A0A287NGL9, Uncharacterized protein in Hordeum vulgare

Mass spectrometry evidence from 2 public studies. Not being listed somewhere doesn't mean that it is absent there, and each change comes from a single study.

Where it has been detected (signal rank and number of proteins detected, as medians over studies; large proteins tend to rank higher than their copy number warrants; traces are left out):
* root tip  no. 120 of 3900 (1 study)
* root  no. 250 of 1900 (1 study)
* shoot  no. 250 of 1800 (1 study)

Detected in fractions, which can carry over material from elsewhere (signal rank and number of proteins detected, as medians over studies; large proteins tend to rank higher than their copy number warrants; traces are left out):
* root tip, chromosome-depleted fraction  no. 21 of 4200 (1 study)
* root tip, chromosomes  no. 140 of 3400 (1 study)